Title: HAUS1, HAUS augmin-like complex subunit 1 in Homo sapiens

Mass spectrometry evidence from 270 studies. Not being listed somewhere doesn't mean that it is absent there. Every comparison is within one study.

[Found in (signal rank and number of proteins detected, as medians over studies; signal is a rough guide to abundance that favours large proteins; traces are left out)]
• iPSC-derived midbrain progenitor cells | rank 920 of 6700 (1 study)
• cardiac organoids | rank 1300 of 6600 (1 study)
• HMy2.C1R cells | rank 1500 of 7700 (1 study)
• pelvis bone marrow | rank 1500 of 5500 (1 study)
• HEK293T cells (Homo sapiens with Severe acute respiratory syndrome coronavirus 2) | rank 1700 of 5200 (1 study)
• vertebra bone marrow | rank 2000 of 5400 (1 study)
• 1321N1 cells | rank 2900 of 11000 (1 study)
• LM2 cells | rank 2500 of 7400 (1 study)
• GSC456 glioblastoma stem cells | rank 2400 of 7000 (1 study)
• RC-K8 cells | rank 2800 of 7800 (1 study)
• NALM-6 cells | rank 2900 of 8100 (1 study)
• MD55A3 cells | rank 2800 of 7700 (1 study)
• hESC-derived organoids | rank 2700 of 7200 (1 study)
• T-ALL cells | rank 2900 of 7500 (1 study)
• Ewing sarcoma cells | rank 2900 of 7300 (1 study)
• lymphoma cell lines | rank 3300 of 9100 (1 study)
• U937 cells | rank 2700 of 6100 (4 studies, 2300 to 3500)
• embryonic stem cells | rank 3300 of 9000 (3 studies, 2900 to 4500)
• U1 cells (Homo sapiens with Human immunodeficiency virus 1) | rank 2900 of 6400 (1 study)
• Ramos cells | rank 2900 of 6700 (2 studies, 1500 to 4300)
• stem cell-derived cerebral organoids | rank 2700 of 5600 (1 study)
• D283 Med cells | rank 3600 of 9600 (1 study)
• renal proximal tubular epithelial cells (Homo sapiens with BK polyomavirus) | rank 3200 of 7500 (1 study)
• K029A cells | rank 2900 of 6300 (1 study)
• cancer cell lines | rank 3100 of 6900 (2 studies, 2900 to 3400)
• Jurkat cells | rank 3100 of 6700 (10 studies, middle half 2800 to 3500)
• OCI-Ly1 cells | rank 3400 of 7900 (1 study)
• urothelial cells (Homo sapiens with BK polyomavirus) | rank 3300 of 7500 (1 study)
• tumor pericytes | rank 2900 of 5600 (1 study)
• urothelial cells | rank 3400 of 7500 (1 study)
• CD8+ CAR-T cells | rank 3200 of 6400 (1 study)
• renal proximal tubular epithelial cells | rank 3400 of 7500 (1 study)
• MOLT-4 cells | rank 3000 of 5600 (2 studies, 2600 to 3400)
• H9 embryonic stem cells | rank 2700 of 4600 (1 study)
• MDA-MB-468 cells | rank 4200 of 11000 (1 study)
• BeWo b30 cells | rank 2300 of 3300 (1 study)
• induced pluripotent stem cells | rank 3600 of 7800 (10 studies, middle half 3200 to 3900)
• foreskin fibroblasts | rank 3900 of 9000 (1 study)
• HaCaT cells | rank 3700 of 8400 (3 studies, 3000 to 6400)
• Huh7 cells | rank 4100 of 9800 (3 studies, 3500 to 4300)
• A549-ACE2 cells | rank 2900 of 5100 (1 study)
• iPSC-derived neuronal cells | rank 3600 of 7600 (1 study)
• embryoid bodies | rank 3500 of 7200 (1 study)
• HK-2 cells (Homo sapiens with Severe acute respiratory syndrome coronavirus 2) | rank 2700 of 4300 (1 study)
• SNU-C5 cells | rank 3700 of 8000 (1 study)
• SNU-C5 cells (Homo sapiens with Escherichia coli) | rank 4000 of 9100 (1 study)
• HAP1 cells | rank 3600 of 7100 (9 studies, middle half 3200 to 4300)
• MFM223 and MDA-MB-231 cells | rank 3500 of 6900 (1 study)
• EBC-1 cells | rank 3600 of 7100 (1 study)
• TEX cells | rank 3500 of 6800 (1 study)
• HaCaT cells (Homo sapiens with Human alphaherpesvirus 1) | rank 3300 of 5800 (1 study)
• AML cells | rank 3200 of 5700 (1 study)
• THP-1 cells | rank 3300 of 5900 (5 studies, 2100 to 4300)
• A549-ACE2 cells (Homo sapiens with Severe acute respiratory syndrome coronavirus 2) | rank 3100 of 5200 (1 study)
• MDA-MB-231 cells | rank 3700 of 7300 (8 studies, middle half 3600 to 4400)
• HEK293T cells | rank 3700 of 7200 (18 studies, middle half 2500 to 4300)
• RKO cells | rank 3700 of 7000 (3 studies, 3500 to 4100)
• K562 cells | rank 3400 of 6200 (14 studies, middle half 3000 to 4000)
• T-REx-293 cells | rank 3700 of 7100 (2 studies, 3400 to 4000)
• MEL202 R625G-DEG cells | rank 3900 of 7900 (1 study)
• iPSC-derived cardiomyocytes | rank 4100 of 8600 (2 studies, 3000 to 5300)
• HUVEC-CS cells | rank 3400 of 5900 (1 study)
• DLD-1 cells | rank 4200 of 8900 (3 studies, 3900 to 5400)
• 22Rv1 cells | rank 3500 of 5800 (2 studies, 2600 to 4300)
• A549 cells (Homo sapiens with Simian adenovirus Y25 with Severe acute respiratory syndrome coronavirus 2) | rank 3600 of 6400 (1 study)
• MV4-11 cells | rank 3700 of 6700 (4 studies, 2400 to 5000)
• JJN-3 cells | rank 4200 of 8400 (1 study)
• ovarian clear cell carcinoma cells | rank 3600 of 6100 (1 study)
• COR-L24 cells | rank 4300 of 8500 (1 study)
• prostate cancer cells | rank 4600 of 9600 (1 study)
• NT2-D1 cells | rank 3200 of 4800 (1 study)
• LS180 cells | rank 4800 of 11000 (1 study)
• Burkitt lymphoma tumor | rank 3200 of 4900 (1 study)
• SEM cells | rank 4200 of 8100 (1 study)
• cerebral organoids | rank 4000 of 7200 (2 studies, 3500 to 4400)
• UT-7 cells | rank 3600 of 5900 (1 study)
• MIA PaCa-2 cells | rank 3900 of 7000 (3 studies, 3600 to 5300)
• giant cell tumor of bone cells | rank 3900 of 7000 (1 study)
• KG-1a cells | rank 3700 of 6000 (1 study)
• HepG2 cells | rank 4300 of 7800 (3 studies, 3600 to 5200)
• HEK293 cells | rank 4100 of 7100 (24 studies, middle half 3600 to 4500)
• PL-21 cells | rank 3700 of 5700 (1 study)
• HT-29 cells | rank 4500 of 8600 (2 studies, 2600 to 6300)
• osteosarcoma cells | rank 4100 of 7100 (1 study)
• SCaBER cells | rank 3600 of 5400 (1 study)
• HL-60 cells | rank 3700 of 5700 (3 studies, 3400 to 3900)
• SH-SY5Y cells | rank 4500 of 8400 (9 studies, middle half 4200 to 5200)
• iPSC-derived cardiac cells | rank 4100 of 6800 (1 study)
• GAMG cells | rank 4100 of 7000 (2 studies, 3900 to 4300)
• 1BR3-hTERT cells | rank 4300 of 7400 (1 study)
• VL-17A cells | rank 3900 of 6100 (1 study)
• RS4;11 cells | rank 3800 of 5800 (1 study)
• MAST109 cells | rank 4600 of 8700 (1 study)
• bone marrow mesenchymal stem cells | rank 4200 of 7100 (1 study)
• neural progenitor cells | rank 4000 of 6500 (2 studies, 3900 to 4200)
• OVCAR-8 cells | rank 4100 of 6600 (1 study)
• dermal microvascular endothelial cells | rank 4100 of 6700 (2 studies, 3900 to 4300)
• SW480 cells | rank 4600 of 8200 (2 studies, 4300 to 4900)
• OCI-AML3 cells | rank 3900 of 6000 (1 study)
• QBI-293 cells | rank 4200 of 7000 (1 study)
• A549 cells | rank 4400 of 7300 (9 studies, middle half 3600 to 4800)
• pelvis | rank 3800 of 5400 (1 study)
• luminal progenitor cells | rank 3900 of 5800 (1 study)
• mobilized peripheral blood CD34+ cells | rank 4700 of 8300 (1 study)
• MelJuSo cells | rank 4200 of 6700 (1 study)
• SIG-M5 cells | rank 3900 of 5800 (1 study)
• iPSC-derived astrocytes (Homo sapiens with JC polyomavirus) | rank 4500 of 7600 (1 study)
• Mast97 cells | rank 4800 of 8700 (1 study)
• HMC3 cells | rank 4700 of 8200 (1 study)
• SUM159PT cells | rank 3800 of 5500 (1 study)
• HCT116 cells | rank 4600 of 7800 (9 studies, middle half 3800 to 4700)
• colorectal cancer organoids | rank 4100 of 6200 (1 study)
• A2780 cells | rank 4500 of 7300 (1 study)
• ME-1 cells | rank 4000 of 5800 (1 study)
• Flp-In 293 cells | rank 4600 of 7700 (1 study)
• HPAC cells | rank 4100 of 6100 (1 study)
• iPSC-derived macrophages | rank 5000 of 9100 (1 study)
• HUVEC | rank 4300 of 6500 (1 study)
• LS1034 cells | rank 4700 of 7900 (1 study)
• OCI-AML5 cells | rank 4100 of 5900 (1 study)
• SK-MEL-28 cells | rank 5500 of 11000 (1 study)
• cancer-associated fibroblasts | rank 4200 of 6400 (1 study)
• KG-1 cells | rank 4100 of 6000 (1 study)
• MM.1S cells | rank 4300 of 6400 (4 studies, 3100 to 4900)
• PLB-985 cells | rank 4100 of 5900 (1 study)
• OV81.2 cells | rank 4500 of 7200 (1 study)
• endothelial colony forming cells | rank 4900 of 8300 (1 study)
• CD4+ T cells | rank 4700 of 7700 (2 studies, 4400 to 5000)
• Mono-Mac-6 cells | rank 4200 of 6000 (1 study)
• mesenchymal stem cells | rank 4500 of 6900 (2 studies, 4100 to 4900)
• 293T cells | rank 4700 of 7600 (1 study)
• PC-3 cells | rank 4500 of 6900 (3 studies, 3400 to 5100)
• A375 cells | rank 4500 of 6800 (3 studies, 3600 to 4700)
• HT-1080 cells | rank 5200 of 8900 (1 study)
• H460 cells | rank 4500 of 6500 (1 study)
• LNCaP AI cells | rank 4500 of 6700 (1 study)
• 293T cells (Homo sapiens with Severe acute respiratory syndrome coronavirus 2) | rank 4800 of 7600 (1 study)
• Merkel cell carcinoma xenograft tumor (Homo sapiens with Mus musculus) | rank 5700 of 11000 (1 study)
• SK-N-BE(2) cells | rank 4800 of 7600 (1 study)
• U2OS cells | rank 5000 of 8000 (5 studies, 3500 to 6200)
• OPM-2 cells | rank 5000 of 8100 (1 study)
• osteoblasts | rank 4700 of 7100 (1 study)
• A549-hACE2 cells (Homo sapiens with Severe acute respiratory syndrome coronavirus 2) | rank 4600 of 6700 (1 study)
• HEK293 Flp-In cells | rank 5100 of 8400 (1 study)
• HFFF-TERT fibroblasts | rank 4600 of 6900 (2 studies, 3900 to 5400)
• HFFF-TERT fibroblasts (Homo sapiens with Human betaherpesvirus 5) | rank 4900 of 7800 (1 study)
• NCI-H929 cells | rank 5200 of 8500 (1 study)
• glioblastoma cells | rank 5200 of 8700 (2 studies, 4500 to 5900)
• leukemic stem/progenitor cells | rank 5000 of 7800 (1 study)
• fibroblasts (Homo sapiens with human cytomegalovirus) | rank 4600 of 6600 (1 study)
• BT-549 cells | rank 4700 of 7000 (1 study)
• MCF-7 cells | rank 5100 of 8100 (6 studies, 4500 to 5800)
• SW620 cells | rank 5100 of 7900 (1 study)
• KCNR cells | rank 5300 of 8700 (1 study)
• LP-1 cells | rank 5200 of 8100 (1 study)
• A549 cells (Homo sapiens with Influenza A virus) | rank 5300 of 8600 (1 study)
• CD34+ hematopoietic stem/progenitor cells | rank 4800 of 7000 (1 study)
• SW1463 cells | rank 5700 of 8600 (1 study)
• PANC-1 cells | rank 5900 of 8600 (1 study)
• iPSC-derived neural cells | rank 5800 of 8300 (1 study)
• head and neck squamous cell carcinoma tumor | rank 6200 of 9200 (1 study)
• kidney tubular epithelial cells | rank 6300 of 9200 (1 study)

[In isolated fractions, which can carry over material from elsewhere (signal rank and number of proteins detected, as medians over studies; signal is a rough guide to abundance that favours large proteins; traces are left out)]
• KE-37 cells, centrosomes | rank 150 of 3000 (1 study)

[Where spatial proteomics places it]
• centrosome | HEK293 cells
• nucleus (UniProt gives cytoplasm and cytoskeleton) | CFBE41o- cells

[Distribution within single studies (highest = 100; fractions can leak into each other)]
• haematopoietic and lymphoid cancer cell lines 100, kidney cancer cell lines 49, bone cancer cell lines 48, skin cancer cell lines 48, down to biliary tract cancer cell lines 31
• HCC1187 cells 100, LCC2 cells 85, HCC1954 cells 78, BT-549 cells 73, down to HCC1937 cells 50
• CAL-51 cells 100, HCC38 cells 78, SUM149PT cells 71, HCC1143 cells 66, down to HCC1419 cells 43
• embryoid bodies 100, induced pluripotent stem cells 97, foreskin fibroblasts 36
• embryonic stem cells 100, embryoid bodies 62, foreskin fibroblasts 51
• COR-L24 cells 100, KYSE-270 cells 25, TT cells 17, SU.86.86 cells 5
• Jurkat cells 100, HEK293T cells 71, SK-N-AS cells 54, CAL-33 cells 30
• HLE cells 100, PH5CH hepatocytes 93, HLF cells 93, Huh7 cells 88, down to PLC/PRF/5 cells 27

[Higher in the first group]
• human A375 melanoma cells; gemcitabine (20 nM, 24 h) vs untreated: 1.5-fold (n=3)
• human A549-ACE2 cells; DZNep vs vehicle, mock-infected: quantified only in mock DZNep (n=4)
• primary B cells isolated from human peripheral blood and cultured; EBV infection (4 days) vs uninfected: 1.9-fold (n=3)
• primary B cells isolated from human peripheral blood and cultured; EBV infection (7 days) vs uninfected: 1.7-fold (n=3)
• primary B cells isolated from human peripheral blood and cultured; EBV infection (14 days) vs uninfected: 1.4-fold (n=3)
• human HCT116 colorectal cancer cells; BRG1 knockout after 8 months vs early time point: 1.4-fold (n=2)
• cytosolic fraction of human HEK293 cells; MG132 vs untreated, in wild type: 1.5-fold (n=3)
• human HFFF-TERT fibroblasts; MG132 (from 2 h after infection) vs no MG132, in vaccinia virus infection at 12 h: 1.4-fold (n=3)
• human induced pluripotent stem cells 201B7 vs human dermal fibroblasts HDF1388 in culture; iPSC 201B7 vs parental dermal fibroblasts: 2-fold (n=3)
• human K029A melanoma cells; chronic BRAF-inhibitor resistant vs parental, both DMSO-treated: 1.6-fold (n=3)
• human K029A melanoma cells; pitavastatin plus GGPP vs pitavastatin alone, in BRAF-inhibitor resistant cells: 1.3-fold (n=3)
• early-stage non-small cell lung cancer tumours; large cell neuroendocrine carcinoma vs adenocarcinoma: 1.7-fold (n=10)
• human induced pluripotent stem cell-derived retinal pigment epithelium monolayers; 12 h after enzymatic dissociation vs undissociated monolayer: 1.4-fold (n=3)
• human induced pluripotent stem cell-derived retinal pigment epithelium monolayers; 48 h after enzymatic dissociation vs undissociated monolayer: 2.1-fold (n=3)

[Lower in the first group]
• human 1BR3-hTERT immortalized fibroblasts; 6 Gy irradiation (48 h) vs untreated, in PBRM1 knockout cells: 2.2-fold (n=2)
• BRAF-inhibitor-resistant human A375R melanoma cells selected with PLX4032; CR-1-31-B (10 nM, 36 h) vs DMSO: 1.9-fold (n=4)
• human A549 lung epithelial cells; A. baumannii outer membrane vesicles (100 μg/ml, 3 h) vs PBS: 1.5-fold (n=5)
• human CD4+ T cells infected in vitro with wild-type HIV-1; tazemetostat vs DMSO, wild-type HIV-1 infection: 2.1-fold (n=6)
• human cerebral organoids derived from stem cells; day 120 vs day 0 of differentiation: 1.8-fold (n=4)
• human neural stem cells differentiated in culture for 14 days vs human neural stem cells in culture; 14 days of differentiation (PBS) vs undifferentiated: 2.2-fold (n=3)
• embryoid bodies differentiated from human HS980 embryonic stem cells vs human HS980 embryonic stem cells; embryoid body differentiation vs undifferentiated stem cells: 1.6-fold (n=3)
• human HCC827 lung adenocarcinoma cells; gefitinib-resistant HCC827/GR vs parental HCC827: 1.8-fold (n=3)
• human HEK293 wild-type cells; hypoxia (1% O2, 1 week) vs normoxia (21% O2): 1.5-fold (n=3)
• human HMC3 microglial cells; narciclasine (24 h) vs DMSO: 1.6-fold (n=3)
• human HT29 colorectal cancer cells; PHD2 and GSTP1 double knockout vs control: 1.6-fold (n=3)
• human Huh7.5 hepatoma cells transduced with lentivirus; dengue virus 2 infection vs mock, in empty-vector control cells: 1.8-fold (n=5)
• NP-40-insoluble fraction of human IMR90 lung fibroblasts; replicative senescent vs proliferative: 4.7-fold (n=4)
• NP-40-insoluble fraction of human IMR90 lung fibroblasts; replicative senescent vs proliferative, both ATP-supplemented: 1.8-fold (n=4)
• NP-40-soluble fraction of human IMR90 lung fibroblasts; replicative senescent vs proliferative, both ATP-supplemented: 1.7-fold (n=4)
• total lysate of human IMR90 lung fibroblasts; replicative senescent vs proliferative: 4.3-fold (n=4)
• proliferative early-passage human IMR90 lung fibroblasts; DMAG-17 (3 days) vs untreated: 1.6-fold (n=3)
• proliferative early-passage human IMR90 lung fibroblasts; serum starvation (0.01% FBS, 1 day) vs complete medium: 2.1-fold (n=3)
• induced hepatocytes differentiated from human iPSCs in culture vs human induced pluripotent stem cells; induced hepatocytes vs iPSCs, both control: 1.8-fold (n=5)
• human hiPSC-derived Ngn2-induced neurons vs human hiPSCs; Ngn2-induced neurons (18 days) vs hiPSCs: 9.4-fold (n=2)
• H9 human embryonic stem cells differentiating into induced neurons by NGN2 induction; day 1 vs day 0 of neuronal differentiation: 1.6-fold (n=2)
• H9 human embryonic stem cells differentiating into induced neurons by NGN2 induction; day 2 vs day 0 of neuronal differentiation: 1.5-fold (n=2)
• H9 human embryonic stem cells differentiating into induced neurons by NGN2 induction; day 4 vs day 0 of neuronal differentiation: 1.5-fold (n=2)
• H9 human embryonic stem cells differentiating into induced neurons by NGN2 induction; day 6 vs day 0 of neuronal differentiation: 1.4-fold (n=2); this study has 3 more such comparisons
• human iPSC-derived cells carrying doxycycline-inducible NGN2, cultured feeder-free; day 7 of neuronal induction vs undifferentiated iPSCs: 4-fold (n=3)
• human iPSC-derived cells carrying doxycycline-inducible NGN2, cultured feeder-free; day 14 of neuronal induction vs undifferentiated iPSCs: 2.9-fold (n=3)
• human iPSC-derived cardiomyocytes; day 60 vs day 5 of maturation, cTnC D65A mutant: 4.2-fold (n=3)
• human induced pluripotent stem cells differentiated into keratinocytes in culture; day 17 of differentiation vs day 0: 2.4-fold (n=5)
• human Ff-I01 iPSCs differentiated into hepatocyte-like cells in 2D culture; day 4 of differentiation vs day 0 iPSCs: 1.9-fold (n=2)
• human Ff-I01 iPSCs differentiated into hepatocyte-like cells in 2D culture; day 7 of differentiation vs day 0 iPSCs: 2.2-fold (n=3)
• human Ff-I01 iPSCs differentiated into hepatocyte-like cells in 2D culture; day 9 of differentiation vs day 0 iPSCs: 2.7-fold (n=3)
• human Ff-I01 iPSCs differentiated into hepatocyte-like cells in 2D culture; day 11 of differentiation vs day 0 iPSCs: 3.4-fold (n=3); this study has 3 more such comparisons
• human K029A melanoma cells; pitavastatin (24 h) vs DMSO, in BRAF-inhibitor resistant cells: 1.4-fold (n=3)
• immortalized human KM155C25 skeletal muscle satellite cells; differentiation day 1 (24 h) vs proliferating myoblasts (day -1): 1.3-fold (n=3)
• immortalized human KM155C25 skeletal muscle satellite cells; differentiation day 2 (48 h) vs proliferating myoblasts (day -1): 1.6-fold (n=3)
• immortalized human KM155C25 skeletal muscle satellite cells; differentiation day 3 (72 h) vs proliferating myoblasts (day -1): 1.8-fold (n=3)
• immortalized human KM155C25 skeletal muscle satellite cells; differentiation day 4 (96 h) vs proliferating myoblasts (day -1): 1.8-fold (n=3)
• human MCF7 breast cancer cells; STARD7 shRNA knockdown vs control shRNA: 1.5-fold (n=3)
• human MCF7 breast cancer cells; long-term estrogen-deprived (LTED) vs parental, both serum-starved and unstimulated: 1.7-fold (n=3)
• human MCF7 breast cancer cells; tamoxifen-resistant (TAMR) vs parental, both serum-starved and unstimulated: 2-fold (n=3)
• human MDA-MB-231 breast cancer cells; CD44 siRNA knockdown vs control: 1.3-fold (n=3)
• human MDA-MB-231 breast cancer cells; palbociclib (7 days) vs DMSO, in serum-containing medium: 1.6-fold (n=2)
• human MDA-MB-231 breast cancer cells; palbociclib (7 days) vs DMSO, serum-free medium for the last 24 h: 1.6-fold (n=3)
• human MIA PaCa-2 pancreatic cancer cells; JPH203 vs untreated: 1.3-fold (n=3)
• human MM.1S multiple myeloma cells; palbociclib (24 h) vs DMSO: 1.6-fold (n=2)
• human MM.1S multiple myeloma cells; YKL-06-102 (24 h) vs DMSO: 1.5-fold (n=2)
• human NB1 neuroblastoma cells; ALKAL2 with lorlatinib vs ALKAL2 alone, 24 h: 1.4-fold (n=2)
• human NCI-H1944 lung adenocarcinoma cells; IFN-γ (48 h) vs no IFN-γ, both with PTP4A1 siRNA: 1.3-fold (n=3)
• human OCI-Ly18 diffuse large B cell lymphoma cells; DOT1L inhibitor plus EZH2 inhibitor vs DMSO: 2.2-fold (n=4)
• human OMM2.5 uveal melanoma cells expressing Cas9 with a doxycycline-inducible CDS2 sgRNA; doxycycline-induced CDS2 knockout vs DMSO vehicle: 1.4-fold (n=3)
• human PANC-1 pancreatic cancer cells; PRLX-93936 (500 nM, 10 h) vs DMSO: 1.6-fold (n=3)
• human PANC-1 pancreatic cancer cells; RMC-7977 (168 h) vs DMSO: 1.7-fold (n=3)
• pancreatic cells differentiated in vitro from human embryonic stem cell line HUES8; day 59 duct-like organoids vs day 13 pancreatic progenitors: 1.8-fold (n=3)
• human PaTu-8902 pancreatic cancer cells; 500 nM brequinar (7 days) vs DMSO: 1.4-fold (n=3)
• human PaTu-8902 pancreatic cancer cells; 5 uM brequinar (7 days) vs DMSO: 1.6-fold (n=3)
• human PaTu-8988T pancreatic cancer cells; 5 uM brequinar (24 h) vs DMSO: 1.6-fold (n=3)
• human ReNcell neural stem cells differentiated into neurons; day 8 vs day 0 of neuronal induction, 2D culture: 1.4-fold (n=2)
• human ReNcell neural stem cells differentiated into neurons; day 18 vs day 0 of neuronal induction, 2D culture: 1.5-fold (n=2)
• human SKOV3-IP1 ovarian cancer cells; 500 nM decitabine vs untreated: 2.1-fold (n=3)
• human U2OS osteosarcoma cells; Nutlin-3a (24 h) vs DMSO, in RFX7 knock-out cells: 2.1-fold (n=10)

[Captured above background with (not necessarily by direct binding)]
• streptavidin pull-downs of biotinylated proteins from human HEK293 Flp-In cells expressing TurboID-RNF10 vs streptavidin pull-downs of biotinylated proteins from human HEK293 Flp-In cells expressing TurboID-eGFP; TurboID-RNF10 (24 h) pull-down vs TurboID-eGFP (6 h induction) pull-down: 3.4-fold (n=3)
• streptavidin pull-downs from human HEK293T (Flp-In T-REx 293) cells with tetracycline-induced expression of the biotin ligase BirA*, grown with biotin; PSMA4-BirA* pull-down vs BirA* alone: 2.7-fold (n=4)
• streptavidin pull-downs from human HEK293T (Flp-In T-REx 293) cells with tetracycline-induced expression of the biotin ligase BirA*, grown with biotin; PSMC2-BirA* pull-down vs BirA* alone: 4.8-fold (n=4)
• streptavidin pull-downs of biotinylated proteins from human HEK293T cells; APEX2-HspB2 with equimolar HspB3 vs APEX2-NLS control: quantified only in HspB2 + HspB3 equimolar (n=2)

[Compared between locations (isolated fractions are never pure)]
• Homo sapiens CD4+ T cells; nucleus vs cytosol, resting cells: 1.9-fold lower (n=3)
• Homo sapiens CD4+ T cells; membrane/organelle fraction vs cytosol, resting cells: 1.9-fold lower (n=3)
• Homo sapiens; fibroblasts vs iPSCs: 2.6-fold lower (n=3)
• Homo sapiens; foreskin fibroblasts vs H9 embryonic stem cells: 1.4-fold lower (n=3)
• Homo sapiens; foreskin fibroblasts vs HS980 embryonic stem cells: 1.9-fold lower (n=3)
• Homo sapiens; HepG2 cells vs PH5CH hepatocytes: 2.3-fold lower (n=3)
• Homo sapiens; HT-29 cells vs iPSCs: 1.9-fold lower (n=3)
• human neural stem cells; nucleus vs cytosol: 1.7-fold lower (n=4)